# Library-matched metabolites in a Piper arboreum plant extract

Piper arboreum is a tropical shrub or small tree in the pepper family (Piperaceae). Its extract was analysed by liquid chromatography with tandem mass spectrometry as a teaching dataset for molecular networking, and compounds were named by matching their fragment spectra to reference libraries. Piper species are known for amide alkaloids, lignans and flavonoids.

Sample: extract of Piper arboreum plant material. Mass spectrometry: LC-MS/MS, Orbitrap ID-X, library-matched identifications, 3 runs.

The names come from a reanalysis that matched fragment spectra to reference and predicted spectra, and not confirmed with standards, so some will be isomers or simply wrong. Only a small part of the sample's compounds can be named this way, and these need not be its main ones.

metabolite,runs_seen_in
Coclaurine,3/3
Dopamine,3/3
Isoschaftoside,3/3
Pantothenic acid,3/3
Piperylin,3/3
Vicenin 2,3/3
N-trans-Sinapoyltyramine,2/3
Piperine,2/3
Sinapic acid,2/3
Tryptophan,2/3

The matches include the Piper amides piperylin and piperine, the hydroxycinnamic amide N-trans-sinapoyltyramine, and the flavone C-glycosides vicenin 2 and isoschaftoside. The benzylisoquinoline alkaloid coclaurine also matched. These names rest on spectral library matching alone, not on comparison with authentic standards, so closely related isomers may be confused.